Title: VIT_18s0001g00760 – Plastocyanin, Vitis vinifera [E0CQV6]

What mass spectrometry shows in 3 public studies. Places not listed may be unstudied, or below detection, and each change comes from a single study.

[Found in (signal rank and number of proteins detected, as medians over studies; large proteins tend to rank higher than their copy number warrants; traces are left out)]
leaf petiole	no. 12 of 3900 (1 study)
leaf petiole (Vitis vinifera with Grapevine red blotch virus)	no. 19 of 4000 (1 study)
young leaf	no. 21 of 2400 (1 study)
young leaf (Vitis vinifera with Grapevine red blotch virus)	no. 21 of 2400 (1 study)
leaf (Vitis vinifera with Grapevine red blotch virus)	no. 35 of 3000 (1 study)
leaf	no. 42 of 2900 (1 study)
berry mesocarp	no. 77 of 1400 (1 study)
berry skin (Vitis vinifera with Vitis berlandieri with Vitis riparia)	no. 110 of 1000 (1 study)
berry skin	no. 110 of 1000 (1 study)
berry skin (Vitis vinifera with Vitis labrusca)	no. 180 of 820 (1 study)

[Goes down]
veraison vs pre-veraison [berry mesocarp of Niagara Rosada grapevine]: 2.3-fold (n=3)
post-veraison vs pre-veraison [berry mesocarp of Niagara Rosada grapevine]: 5.4-fold (n=3)
post-veraison vs veraison [berry mesocarp of Niagara Rosada grapevine]: 2-fold (n=3)